**PER70 – Peroxidase 70, Arabidopsis thaliana**

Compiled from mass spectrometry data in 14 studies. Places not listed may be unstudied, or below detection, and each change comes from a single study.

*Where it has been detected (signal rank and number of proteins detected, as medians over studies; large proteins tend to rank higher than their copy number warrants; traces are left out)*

* leaf trichomes	rank 170 of 940 (1 study)
* whole plant	rank 960 of 7500 (2 studies, 570 to 1300)
* phyllosphere (Methylobacterium extorquens with Arabidopsis thaliana)	rank 1000 of 2200 (1 study)
* root	rank 2200 of 4700 (2 studies, 1000 to 3400)
* shoot	rank 2500 of 6100 (2 studies, 1900 to 3200)
* seedling	rank 2300 of 4900 (6 studies, 1300 to 3300)

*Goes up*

* seedlings of Arabidopsis thaliana Col-0; gun1-101 clpc1 double mutant (20 days) vs wild type (11 days): 1.9× (n=3)

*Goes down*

* seedlings of Arabidopsis thaliana Col-0; 150 mM NaCl for 2 days vs untreated, in Col-0: 1.6× (n=3)
* shoots of 15-day-old Arabidopsis thaliana seedlings; ctu2 mutant vs wild type: 1.5× (n=6)

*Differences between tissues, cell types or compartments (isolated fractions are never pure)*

* Arabidopsis thaliana; purified trichomes vs trichome-depleted leaf: quantified only in Purified trichomes (n=4)